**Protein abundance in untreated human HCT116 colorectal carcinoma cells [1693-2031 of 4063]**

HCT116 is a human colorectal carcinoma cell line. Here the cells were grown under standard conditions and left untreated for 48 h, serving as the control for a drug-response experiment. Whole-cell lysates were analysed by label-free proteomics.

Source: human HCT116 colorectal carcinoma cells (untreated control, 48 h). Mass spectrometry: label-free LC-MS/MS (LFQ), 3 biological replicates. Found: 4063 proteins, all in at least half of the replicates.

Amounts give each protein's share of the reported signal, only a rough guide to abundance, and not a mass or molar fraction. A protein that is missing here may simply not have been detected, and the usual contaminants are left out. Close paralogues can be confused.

- SPINT1, Kunitz-type protease inhibitor 1 [O43278] [55 ppm]
- SRRM1, Serine/arginine repetitive matrix protein 1 [Q8IYB3] [55 ppm]
- IST1, IST1 homolog [P53990] [55 ppm]
- ATL3, Atlastin-3 [Q6DD88] [55 ppm]
- NDUFA9, NADH dehydrogenase [ubiquinone] 1 alpha subcomplex subunit 9, mitochondrial [Q16795] [55 ppm]
- NUBP2, Cytosolic Fe-S cluster assembly factor NUBP2 [Q9Y5Y2] [55 ppm]
- TRIP12, E3 ubiquitin-protein ligase TRIP12 [Q14669] [55 ppm]
- DNAJC3, DnaJ homolog subfamily C member 3 [Q13217] [55 ppm]
- MPP7, MAGUK p55 subfamily member 7 [Q5T2T1] [55 ppm]
- LYPLA1, Acyl-protein thioesterase 1 [O75608] [55 ppm]
- ELP1, Elongator complex protein 1 [O95163] [55 ppm]
- ATP1B1, Sodium/potassium-transporting ATPase subunit beta-1 [P05026] [55 ppm]
- CLTB, Clathrin light chain B [P09497] [54 ppm]
- ABI1, Abl interactor 1 [Q8IZP0] [54 ppm]
- ARPC5, Actin-related protein 2/3 complex subunit 5 [O15511] [54 ppm]
- MRPS31, Small ribosomal subunit protein mS31 [Q92665] [54 ppm]
- PUM3, Pumilio homolog 3 [Q15397] [54 ppm]
- CD81, CD81 antigen [P60033] [54 ppm]
- SRSF5, Serine/arginine-rich splicing factor 5 [Q13243] [54 ppm]
- MAP4K4, Mitogen-activated protein kinase kinase kinase kinase 4 [O95819] [54 ppm]
- RBM12, RNA-binding protein 12 [Q9NTZ6] [54 ppm]
- DCTN3, Dynactin subunit 3 [O75935] [54 ppm]
- ATXN10, Ataxin-10 [Q9UBB4] [54 ppm]
- PRKAR2A, cAMP-dependent protein kinase type II-alpha regulatory subunit [P13861] [54 ppm]
- MMS19, MMS19 nucleotide excision repair protein homolog [Q96T76] [54 ppm]
- PPIL1, Peptidyl-prolyl cis-trans isomerase-like 1 [Q9Y3C6] [54 ppm]
- RFC3, Replication factor C subunit 3 [P40938] [54 ppm]
- NLRP2, NACHT, LRR and PYD domains-containing protein 2 [Q9NX02] [54 ppm]
- EXOSC3, Exosome complex component RRP40 [Q9NQT5] [54 ppm]
- PRIM1, DNA primase small subunit [P49642] [53 ppm]
- GATAD2A, Transcriptional repressor p66-alpha [Q86YP4] [53 ppm]
- HNRNPH2, Heterogeneous nuclear ribonucleoprotein H2 [P55795] [53 ppm]
- NXF1, Nuclear RNA export factor 1 [Q9UBU9] [53 ppm]
- SHMT1, Serine hydroxymethyltransferase, cytosolic [P34896] [53 ppm]
- PDCD2L, Programmed cell death protein 2-like [Q9BRP1] [53 ppm]
- MPI, Mannose-6-phosphate isomerase [P34949] [53 ppm]
- GIGYF2, GRB10-interacting GYF protein 2 [Q6Y7W6] [53 ppm]
- POLDIP3, Polymerase delta-interacting protein 3 [Q9BY77] [53 ppm]
- NCAPG, Condensin complex subunit 3 [Q9BPX3] [53 ppm]
- LAMP1, Lysosome-associated membrane glycoprotein 1 [P11279] [53 ppm]
- SURF4, Surfeit locus protein 4 [O15260] [53 ppm]
- LAMC1, Laminin subunit gamma-1 [P11047] [53 ppm]
- SCYL1, N-terminal kinase-like protein [Q96KG9] [53 ppm]
- GAR1, H/ACA ribonucleoprotein complex subunit 1 [Q9NY12] [53 ppm]
- GPKOW, G-patch domain and KOW motifs-containing protein [Q92917] [52 ppm]
- ATP5F1D, ATP synthase F(1) complex subunit delta, mitochondrial [P30049] [52 ppm]
- TST, Thiosulfate sulfurtransferase [Q16762] [52 ppm]
- TIMM8A, Mitochondrial import inner membrane translocase subunit Tim8 A [O60220] [52 ppm]
- HGH1, Protein HGH1 homolog [Q9BTY7] [52 ppm]
- NUP58, Nucleoporin p58/p45 [Q9BVL2] [52 ppm]
- STAT3, Signal transducer and activator of transcription 3 [P40763] [52 ppm]
- SEC61B, Protein transport protein Sec61 subunit beta [P60468] [52 ppm]
- PWP2, Periodic tryptophan protein 2 homolog [Q15269] [52 ppm]
- MSI2, RNA-binding protein Musashi homolog 2 [Q96DH6] [52 ppm]
- ANKRD17, Ankyrin repeat domain-containing protein 17 [O75179] [51 ppm]
- CZIB, CXXC motif containing zinc binding protein [Q9NWV4] [51 ppm]
- PALS2, Protein PALS2 [Q9NZW5] [51 ppm]
- HIBADH, 3-hydroxyisobutyrate dehydrogenase, mitochondrial [P31937] [51 ppm]
- PAPOLA, Poly(A) polymerase alpha [P51003] [51 ppm]
- SEC16A, Protein transport protein Sec16A [O15027] [51 ppm]
- RECQL, ATP-dependent DNA helicase Q1 [P46063] [51 ppm]
- CD9, CD9 antigen [P21926] [51 ppm]
- SLTM, SAFB-like transcription modulator [Q9NWH9] [51 ppm]
- CFL2, Cofilin-2 [Q9Y281] [51 ppm]
- PTGR1, Prostaglandin reductase 1 [Q14914] [51 ppm]
- RING1, E3 ubiquitin-protein ligase RING1 [Q06587] [51 ppm]
- MAPT, Microtubule-associated protein tau [P10636] [51 ppm]
- NDUFB9, NADH dehydrogenase [ubiquinone] 1 beta subcomplex subunit 9 [Q9Y6M9] [51 ppm]
- BAIAP2, BAR/IMD domain-containing adapter protein 2 [Q9UQB8] [51 ppm]
- MRPL13, Large ribosomal subunit protein uL13m [Q9BYD1] [51 ppm]
- LAMTOR3, Ragulator complex protein LAMTOR3 [Q9UHA4] [51 ppm]
- IK, Protein Red [Q13123] [51 ppm]
- UBE2Z, Ubiquitin-conjugating enzyme E2 Z [Q9H832] [51 ppm]
- RAB18, Ras-related protein Rab-18 [Q9NP72] [51 ppm]
- RAD21, Double-strand-break repair protein rad21 homolog [O60216] [51 ppm]
- MOB1A, MOB kinase activator 1A [Q9H8S9] [51 ppm]
- NDUFB4, NADH dehydrogenase [ubiquinone] 1 beta subcomplex subunit 4 [O95168] [50 ppm]
- ETHE1, Persulfide dioxygenase ETHE1, mitochondrial [O95571] [50 ppm]
- SCAMP3, Secretory carrier-associated membrane protein 3 [O14828] [50 ppm]
- EMC1, ER membrane protein complex subunit 1 [Q8N766] [50 ppm]
- AHCYL1, S-adenosylhomocysteine hydrolase-like protein 1 [O43865] [50 ppm]
- GCLC, Glutamate--cysteine ligase catalytic subunit [P48506] [50 ppm]
- COX17, Cytochrome c oxidase copper chaperone [Q14061] [50 ppm]
- YARS2, Tyrosine--tRNA ligase, mitochondrial [Q9Y2Z4] [50 ppm]
- PYM1, Partner of Y14 and mago [Q9BRP8] [50 ppm]
- TMA16, Translation machinery-associated protein 16 [Q96EY4] [50 ppm]
- DCP1A, mRNA-decapping enzyme 1A [Q9NPI6] [50 ppm]
- NDRG3, Protein NDRG3 [Q9UGV2] [50 ppm]
- VPS28, Vacuolar protein sorting-associated protein 28 homolog [Q9UK41] [50 ppm]
- CAV1, Caveolin-1 [Q03135] [50 ppm]
- TBCE, Tubulin-specific chaperone E [Q15813] [50 ppm]
- CELF1, CUGBP Elav-like family member 1 [Q92879] [50 ppm]
- PTER, N-acetyltaurine hydrolase [Q96BW5] [50 ppm]
- ESRP1, Epithelial splicing regulatory protein 1 [Q6NXG1] [50 ppm]
- MBNL1, Muscleblind-like protein 1 [Q9NR56] [49 ppm]
- ZMYM4, Zinc finger MYM-type protein 4 [Q5VZL5] [49 ppm]
- IFITM3, Interferon-induced transmembrane protein 3 [Q01628] [49 ppm]
- SRPK1, SRSF protein kinase 1 [Q96SB4] [49 ppm]
- PPP1CC, Serine/threonine-protein phosphatase PP1-gamma catalytic subunit [P36873] [49 ppm]
- SAMHD1, Deoxynucleoside triphosphate triphosphohydrolase SAMHD1 [Q9Y3Z3] [49 ppm]
- AP1M1, AP-1 complex subunit mu-1 [Q9BXS5] [49 ppm]
- KIFBP, KIF-binding protein [Q96EK5] [49 ppm]
- NELFB, Negative elongation factor B [Q8WX92] [49 ppm]
- CDH1, Cadherin-1 [P12830] [49 ppm]
- SCD, Stearoyl-CoA desaturase [O00767] [49 ppm]
- SF3B4, Splicing factor 3B subunit 4 [Q15427] [49 ppm]
- METTL3, N(6)-adenosine-methyltransferase catalytic subunit METTL3 [Q86U44] [49 ppm]
- DHFR, Dihydrofolate reductase [P00374] [49 ppm]
- PLOD3, Multifunctional procollagen lysine hydroxylase and glycosyltransferase LH3 [O60568] [49 ppm]
- FAM136A, Protein FAM136A [Q96C01] [49 ppm]
- SUMF2, Inactive C-alpha-formylglycine-generating enzyme 2 [Q8NBJ7] [49 ppm]
- ATP5ME, ATP synthase F(0) complex subunit e, mitochondrial [P56385] [49 ppm]
- DHRS7, Dehydrogenase/reductase SDR family member 7 [Q9Y394] [49 ppm]
- ZNRD2, Protein ZNRD2 [O60232] [49 ppm]
- FKBP2, Peptidyl-prolyl cis-trans isomerase FKBP2 [P26885] [49 ppm]
- GNL1, Guanine nucleotide-binding protein-like 1 [P36915] [49 ppm]
- H1-10, Histone H1.10 [Q92522] [49 ppm]
- LRPAP1, Alpha-2-macroglobulin receptor-associated protein [P30533] [49 ppm]
- ADRM1, Proteasomal ubiquitin receptor ADRM1 [Q16186] [49 ppm]
- BID, BH3-interacting domain death agonist [P55957] [49 ppm]
- SNCG, Gamma-synuclein [O76070] [49 ppm]
- MOGS, Mannosyl-oligosaccharide glucosidase [Q13724] [49 ppm]
- RBM10, RNA-binding protein 10 [P98175] [49 ppm]
- CERS2, Ceramide synthase 2 [Q96G23] [49 ppm]
- RAB11FIP1, Rab11 family-interacting protein 1 [Q6WKZ4] [48 ppm]
- TRIM33, E3 ubiquitin-protein ligase TRIM33 [Q9UPN9] [48 ppm]
- MAP1S, Microtubule-associated protein 1S [Q66K74] [48 ppm]
- ZNF638, Zinc finger protein 638 [Q14966] [48 ppm]
- MRPS28, Small ribosomal subunit protein bS1m [Q9Y2Q9] [48 ppm]
- TBC1D4, TBC1 domain family member 4 [O60343] [48 ppm]
- MRPL49, Large ribosomal subunit protein mL49 [Q13405] [48 ppm]
- PRIM2, DNA primase large subunit [P49643] [48 ppm]
- EHD2, EH domain-containing protein 2 [Q9NZN4] [48 ppm]
- CHMP1A, Charged multivesicular body protein 1a [Q9HD42] [48 ppm]
- SNRPB2, U2 small nuclear ribonucleoprotein B'' [P08579] [48 ppm]
- FTO, Alpha-ketoglutarate-dependent dioxygenase FTO [Q9C0B1] [48 ppm]
- RPF2, Ribosome production factor 2 homolog [Q9H7B2] [48 ppm]
- CAPZA2, F-actin-capping protein subunit alpha-2 [P47755] [47 ppm]
- ACSL4, Long-chain-fatty-acid--CoA ligase 4 [O60488] [47 ppm]
- SHPK, Sedoheptulokinase [Q9UHJ6] [47 ppm]
- PKN1, Serine/threonine-protein kinase N1 [Q16512] [47 ppm]
- RPS6KA1, Ribosomal protein S6 kinase alpha-1 [Q15418] [47 ppm]
- RUFY1, RUN and FYVE domain-containing protein 1 [Q96T51] [47 ppm]
- INF2, Inverted formin-2 [Q27J81] [47 ppm]
- GNAS, Guanine nucleotide-binding protein G(s) subunit alpha isoforms short [P63092] [47 ppm]
- GIT1, ARF GTPase-activating protein GIT1 [Q9Y2X7] [47 ppm]
- CPSF1, Cleavage and polyadenylation specificity factor subunit 1 [Q10570] [47 ppm]
- AP2M1, AP-2 complex subunit mu [Q96CW1] [46 ppm]
- NDUFS6, NADH dehydrogenase [ubiquinone] iron-sulfur protein 6, mitochondrial [O75380] [46 ppm]
- NOP14, Nucleolar protein 14 [P78316] [46 ppm]
- TBCD, Tubulin-specific chaperone D [Q9BTW9] [46 ppm]
- UTP18, U3 small nucleolar RNA-associated protein 18 homolog [Q9Y5J1] [46 ppm]
- CLPB, Mitochondrial disaggregase [Q9H078] [46 ppm]
- CSK, Tyrosine-protein kinase CSK [P41240] [46 ppm]
- MTA1, Metastasis-associated protein MTA1 [Q13330] [46 ppm]
- DNAJC2, DnaJ homolog subfamily C member 2 [Q99543] [46 ppm]
- COLGALT1, Procollagen galactosyltransferase 1 [Q8NBJ5] [46 ppm]
- POLD1, DNA polymerase delta catalytic subunit [P28340] [46 ppm]
- SMARCE1, SWI/SNF-related matrix-associated actin-dependent regulator of chromatin subfamily E member 1 [Q969G3] [46 ppm]
- RBM28, RNA-binding protein 28 [Q9NW13] [46 ppm]
- GOSR1, Golgi SNAP receptor complex member 1 [O95249] [46 ppm]
- GCLM, Glutamate--cysteine ligase regulatory subunit [P48507] [46 ppm]
- CSTF3, Cleavage stimulation factor subunit 3 [Q12996] [46 ppm]
- RMDN1, Regulator of microtubule dynamics protein 1 [Q96DB5] [46 ppm]
- MAGED2, Melanoma-associated antigen D2 [Q9UNF1] [46 ppm]
- EVPL, Envoplakin [Q92817] [46 ppm]
- SPC24, Kinetochore protein Spc24 [K7EJH0] [45 ppm]
- OXSM, 3-oxoacyl-[acyl-carrier-protein] synthase, mitochondrial [Q9NWU1] [45 ppm]
- EXOSC6, Exosome complex component MTR3 [Q5RKV6] [45 ppm]
- ABCC1, Multidrug resistance-associated protein 1 [P33527] [45 ppm]
- RPRD2, Regulation of nuclear pre-mRNA domain-containing protein 2 [Q5VT52] [45 ppm]
- UFM1, Ubiquitin-fold modifier 1 [P61960] [45 ppm]
- NUDT2, Bis(5'-nucleosyl)-tetraphosphatase [asymmetrical] [P50583] [45 ppm]
- SDF4, 45 kDa calcium-binding protein [Q9BRK5] [45 ppm]
- DDX54, ATP-dependent RNA helicase DDX54 [Q8TDD1] [45 ppm]
- SLC25A24, Mitochondrial adenyl nucleotide antiporter SLC25A24 [Q6NUK1] [45 ppm]
- NOC2L, Nucleolar complex protein 2 homolog [Q9Y3T9] [45 ppm]
- DHX38, Pre-mRNA-splicing factor ATP-dependent RNA helicase PRP16 [Q92620] [45 ppm]
- EPHX1, Epoxide hydrolase 1 [P07099] [45 ppm]
- MT-ATP8, ATP synthase F(0) complex subunit 8 [P03928] [45 ppm]
- SMARCB1, SWI/SNF-related matrix-associated actin-dependent regulator of chromatin subfamily B member 1 [Q12824] [45 ppm]
- COPG2, Coatomer subunit gamma-2 [Q9UBF2] [45 ppm]
- SLC4A1AP, Kanadaptin [Q9BWU0] [45 ppm]
- MRPL15, Large ribosomal subunit protein uL15m [Q9P015] [45 ppm]
- SH3BGRL, Adapter SH3BGRL [O75368] [44 ppm]
- DDX52, Probable ATP-dependent RNA helicase DDX52 [Q9Y2R4] [44 ppm]
- NUDCD2, NudC domain-containing protein 2 [Q8WVJ2] [44 ppm]
- PDIA5, Protein disulfide-isomerase A5 [Q14554] [44 ppm]
- YTHDF3, YTH domain-containing family protein 3 [Q7Z739] [44 ppm]
- REXO2, Oligoribonuclease, mitochondrial [Q9Y3B8] [44 ppm]
- GTF3C4, General transcription factor 3C polypeptide 4 [Q9UKN8] [44 ppm]
- PIP4K2C, Phosphatidylinositol 5-phosphate 4-kinase type-2 gamma [Q8TBX8] [44 ppm]
- BRD4, Bromodomain-containing protein 4 [O60885] [44 ppm]
- SRP19, Signal recognition particle 19 kDa protein [P09132] [44 ppm]
- SEC24C, Protein transport protein Sec24C [P53992] [44 ppm]
- CLIP2, CAP-Gly domain-containing linker protein 2 [Q9UDT6] [44 ppm]
- NENF, Neudesin [Q9UMX5] [44 ppm]
- DCPS, m7GpppX diphosphatase [Q96C86] [44 ppm]
- NUP214, Nuclear pore complex protein Nup214 [P35658] [44 ppm]
- TOR1AIP2, Torsin-1A-interacting protein 2 [Q8NFQ8] [44 ppm]
- EML4, Echinoderm microtubule-associated protein-like 4 [Q9HC35] [44 ppm]
- EXOSC4, Exosome complex component RRP41 [Q9NPD3] [44 ppm]
- FAM98A, Protein FAM98A [Q8NCA5] [44 ppm]
- ARF4, ADP-ribosylation factor 4 [P18085] [44 ppm]
- DCAF1, DDB1- and CUL4-associated factor 1 [Q9Y4B6] [44 ppm]
- CSRP1, Cysteine and glycine-rich protein 1 [P21291] [43 ppm]
- BUD31, Protein BUD31 homolog [P41223] [43 ppm]
- ARID1A, AT-rich interactive domain-containing protein 1A [O14497] [43 ppm]
- GPX1, Glutathione peroxidase 1 [P07203] [43 ppm]
- MCCC2, Methylcrotonoyl-CoA carboxylase beta chain, mitochondrial [Q9HCC0] [43 ppm]
- SEC61A1, Protein transport protein Sec61 subunit alpha isoform 1 [P61619] [43 ppm]
- WDR77, Methylosome protein WDR77 [Q9BQA1] [43 ppm]
- CRTAP, Cartilage-associated protein [O75718] [43 ppm]
- LCP1, Plastin-2 [P13796] [43 ppm]
- CNPY3, Protein canopy homolog 3 [Q9BT09] [43 ppm]
- ARFGAP2, ADP-ribosylation factor GTPase-activating protein 2 [Q8N6H7] [43 ppm]
- DHX29, ATP-dependent RNA helicase DHX29 [Q7Z478] [43 ppm]
- MARCKS, Myristoylated alanine-rich C-kinase substrate [P29966] [43 ppm]
- IKBIP, Inhibitor of nuclear factor kappa-B kinase-interacting protein [Q70UQ0] [43 ppm]
- SLC25A11, Mitochondrial 2-oxoglutarate/malate carrier protein [Q02978] [43 ppm]
- RAB8A, Ras-related protein Rab-8A [P61006] [43 ppm]
- SCAMP2, Secretory carrier-associated membrane protein 2 [O15127] [43 ppm]
- PKP2, Plakophilin-2 [Q99959] [43 ppm]
- EPS15L1, Epidermal growth factor receptor substrate 15-like 1 [Q9UBC2] [42 ppm]
- MTOR, Serine/threonine-protein kinase mTOR [P42345] [42 ppm]
- MRPL45, Large ribosomal subunit protein mL45 [Q9BRJ2] [42 ppm]
- CAMK2D, Calcium/calmodulin-dependent protein kinase type II subunit delta [Q13557] [42 ppm]
- RABGGTA, Geranylgeranyl transferase type-2 subunit alpha [Q92696] [42 ppm]
- TPX2, Targeting protein for Xklp2 [Q9ULW0] [42 ppm]
- CASP8, Caspase-8 [Q14790] [42 ppm]
- NELFA, Negative elongation factor A [Q9H3P2] [42 ppm]
- FASTKD2, FAST kinase domain-containing protein 2, mitochondrial [Q9NYY8] [42 ppm]
- MAN1A1, Mannosyl-oligosaccharide 1,2-alpha-mannosidase IA [P33908] [42 ppm]
- PDCD10, Programmed cell death protein 10 [Q9BUL8] [42 ppm]
- SH3BP1, SH3 domain-binding protein 1 [Q9Y3L3] [42 ppm]
- GBE1, 1,4-alpha-glucan-branching enzyme [Q04446] [42 ppm]
- TRUB1, Pseudouridylate synthase TRUB1 [Q8WWH5] [42 ppm]
- MRPL4, Large ribosomal subunit protein uL4m [Q9BYD3] [42 ppm]
- MTX2, Metaxin-2 [O75431] [42 ppm]
- ZNF207, BUB3-interacting and GLEBS motif-containing protein ZNF207 [O43670] [42 ppm]
- TXLNG, Gamma-taxilin [Q9NUQ3] [41 ppm]
- UTP15, U3 small nucleolar RNA-associated protein 15 homolog [Q8TED0] [41 ppm]
- PON2, Serum paraoxonase/arylesterase 2 [Q15165] [41 ppm]
- LRWD1, Leucine-rich repeat and WD repeat-containing protein 1 [Q9UFC0] [41 ppm]
- OXSR1, Serine/threonine-protein kinase OSR1 [O95747] [41 ppm]
- EXOC7, Exocyst complex component 7 [Q9UPT5] [41 ppm]
- IPO11, Importin-11 [Q9UI26] [41 ppm]
- PRKRA, Interferon-inducible double-stranded RNA-dependent protein kinase activator A [O75569] [41 ppm]
- TMEM132A, Transmembrane protein 132A [Q24JP5] [41 ppm]
- COPS7A, COP9 signalosome complex subunit 7a [Q9UBW8] [41 ppm]
- SARS2, Serine--tRNA ligase, mitochondrial [Q9NP81] [41 ppm]
- ZRANB2, Zinc finger Ran-binding domain-containing protein 2 [O95218] [41 ppm]
- USP11, Ubiquitin carboxyl-terminal hydrolase 11 [P51784] [41 ppm]
- NAPA, Alpha-soluble NSF attachment protein [P54920] [41 ppm]
- HLA-C, HLA class I histocompatibility antigen, C alpha chain [P10321] [41 ppm]
- VSNL1, Visinin-like protein 1 [P62760] [41 ppm]
- UCHL3, Ubiquitin carboxyl-terminal hydrolase isozyme L3 [P15374] [41 ppm]
- PLAA, Phospholipase A-2-activating protein [Q9Y263] [41 ppm]
- NUP35, Nucleoporin NUP35 [Q8NFH5] [41 ppm]
- EXOSC7, Exosome complex component RRP42 [Q15024] [41 ppm]
- SMG1, Serine/threonine-protein kinase SMG1 [Q96Q15] [41 ppm, found in 2 of 3]
- M6PR, Cation-dependent mannose-6-phosphate receptor [P20645] [41 ppm]
- OSTF1, Osteoclast-stimulating factor 1 [Q92882] [41 ppm]
- STX12, Syntaxin-12 [Q86Y82] [41 ppm]
- ISOC2, Isochorismatase domain-containing protein 2 [Q96AB3] [41 ppm]
- NAPRT, Nicotinate phosphoribosyltransferase [Q6XQN6] [41 ppm]
- PPP4R2, Serine/threonine-protein phosphatase 4 regulatory subunit 2 [Q9NY27] [40 ppm]
- ARFIP2, Arfaptin-2 [P53365] [40 ppm]
- RNMT, mRNA cap guanine-N(7) methyltransferase [O43148] [40 ppm]
- PSMG1, Proteasome assembly chaperone 1 [O95456] [40 ppm]
- PPIL4, Peptidyl-prolyl cis-trans isomerase-like 4 [Q8WUA2] [40 ppm]
- PEPD, Xaa-Pro dipeptidase [P12955] [40 ppm]
- OCIAD2, OCIA domain-containing protein 2 [Q56VL3] [40 ppm]
- HMGN1, Non-histone chromosomal protein HMG-14 [P05114] [40 ppm]
- SLC25A1, Tricarboxylate transport protein, mitochondrial [P53007] [40 ppm]
- SF3B6, Splicing factor 3B subunit 6 [Q9Y3B4] [40 ppm]
- HLA-B, HLA class I histocompatibility antigen, B alpha chain [P01889] [40 ppm]
- EGFR, Epidermal growth factor receptor [P00533] [40 ppm]
- UTP4, U3 small nucleolar RNA-associated protein 4 homolog [Q969X6] [40 ppm]
- LARP4B, La-related protein 4B [Q92615] [40 ppm]
- SELENOF, Selenoprotein F [O60613] [40 ppm]
- AFG2B, ATPase family gene 2 protein homolog B [Q9BVQ7] [40 ppm]
- DOHH, Deoxyhypusine hydroxylase [Q9BU89] [40 ppm]
- NDUFA6, NADH dehydrogenase [ubiquinone] 1 alpha subcomplex subunit 6 [P56556] [40 ppm]
- ERLIN2, Erlin-2 [O94905] [40 ppm]
- SEPTIN8, Septin-8 [Q92599] [40 ppm]
- DYNC1LI2, Cytoplasmic dynein 1 light intermediate chain 2 [O43237] [40 ppm]
- GOLGA2, Golgin subfamily A member 2 [Q08379] [40 ppm]
- RHEB, GTP-binding protein Rheb [Q15382] [40 ppm]
- CRABP2, Cellular retinoic acid-binding protein 2 [P29373] [40 ppm]
- GRIPAP1, GRIP1-associated protein 1 [Q4V328] [40 ppm]
- PLRG1, Pleiotropic regulator 1 [O43660] [40 ppm]
- RIDA, 2-iminobutanoate/2-iminopropanoate deaminase [P52758] [40 ppm]
- GTF2B, Transcription initiation factor IIB [Q00403] [40 ppm]
- COPS8, COP9 signalosome complex subunit 8 [Q99627] [39 ppm]
- ARHGEF16, Rho guanine nucleotide exchange factor 16 [Q5VV41] [39 ppm]
- NDUFAF2, NADH dehydrogenase [ubiquinone] 1 alpha subcomplex assembly factor 2 [Q8N183] [39 ppm]
- NDUFA2, NADH dehydrogenase [ubiquinone] 1 alpha subcomplex subunit 2 [O43678] [39 ppm]
- IRF2BPL, Probable E3 ubiquitin-protein ligase IRF2BPL [Q9H1B7] [39 ppm]
- MBD3, Methyl-CpG-binding domain protein 3 [O95983] [39 ppm]
- PTPN23, Tyrosine-protein phosphatase non-receptor type 23 [Q9H3S7] [39 ppm]
- ASS1, Argininosuccinate synthase [P00966] [39 ppm]
- MRPL3, Large ribosomal subunit protein uL3m [P09001] [39 ppm]
- DHPS, Deoxyhypusine synthase [P49366] [39 ppm]
- UBE2C, Ubiquitin-conjugating enzyme E2 C [O00762] [39 ppm]
- CCDC12, Coiled-coil domain-containing protein 12 [Q8WUD4] [39 ppm]
- SLC38A2, Sodium-coupled neutral amino acid symporter 2 [Q96QD8] [39 ppm]
- SULT1A1/SULT1A2, Sulfotransferase 1A1 [P50225] [39 ppm]
- CEBPZ, CCAAT/enhancer-binding protein zeta [Q03701] [39 ppm]
- CPSF2, Cleavage and polyadenylation specificity factor subunit 2 [Q9P2I0] [39 ppm]
- TMED4, Transmembrane emp24 domain-containing protein 4 [Q7Z7H5] [39 ppm]
- VAMP8, Vesicle-associated membrane protein 8 [Q9BV40] [39 ppm]
- RPS6KA3, Ribosomal protein S6 kinase alpha-3 [P51812] [39 ppm]
- ATAD3B, ATPase family AAA domain-containing protein 3B [Q5T9A4] [39 ppm]
- IDH3G, Isocitrate dehydrogenase [NAD] subunit gamma, mitochondrial [P51553] [38 ppm]
- DBT, Lipoamide acyltransferase component of branched-chain alpha-keto acid dehydrogenase complex, mitochondrial [P11182] [38 ppm]
- TRMT1, tRNA (guanine(26)-N(2))-dimethyltransferase [Q9NXH9] [38 ppm]
- ATAD1, Outer mitochondrial transmembrane helix translocase [Q8NBU5] [38 ppm]
- VPS26A, Vacuolar protein sorting-associated protein 26A [O75436] [38 ppm]
- KIF2C, Kinesin-like protein KIF2C [Q99661] [38 ppm]
- THUMPD3, tRNA (guanine(6)-N(2))-methyltransferase THUMP3 [Q9BV44] [38 ppm]
- VPS25, Vacuolar protein-sorting-associated protein 25 [Q9BRG1] [38 ppm]
- CD59, CD59 glycoprotein [P13987] [38 ppm]
- CAB39, Calcium-binding protein 39 [Q9Y376] [38 ppm]
- EXOSC5, Exosome complex component RRP46 [Q9NQT4] [38 ppm]
- BLVRA, Biliverdin reductase A [P53004] [38 ppm]
- ARPC1A, Actin-related protein 2/3 complex subunit 1A [Q92747] [38 ppm]
- ECI2, Enoyl-CoA delta isomerase 2 [O75521] [38 ppm]
- TERF2, Telomeric repeat-binding factor 2 [Q15554] [38 ppm]
- COX20, Cytochrome c oxidase assembly protein COX20, mitochondrial [Q5RI15] [38 ppm]
- PPIL3, Peptidyl-prolyl cis-trans isomerase-like 3 [Q9H2H8] [38 ppm]
- FLOT1, Flotillin-1 [O75955] [38 ppm]
- TBL1XR1, F-box-like/WD repeat-containing protein TBL1XR1 [Q9BZK7] [38 ppm]
- ANAPC7, Anaphase-promoting complex subunit 7 [Q9UJX3] [38 ppm]
- ARHGAP29, Rho GTPase-activating protein 29 [Q52LW3] [38 ppm]
- NT5E, 5'-nucleotidase [P21589] [38 ppm]
- MRPL43, Large ribosomal subunit protein mL43 [Q8N983] [38 ppm]
- NIP7, 60S ribosome subunit biogenesis protein NIP7 homolog [Q9Y221] [38 ppm]
- DIDO1, Death-inducer obliterator 1 [Q9BTC0] [37 ppm]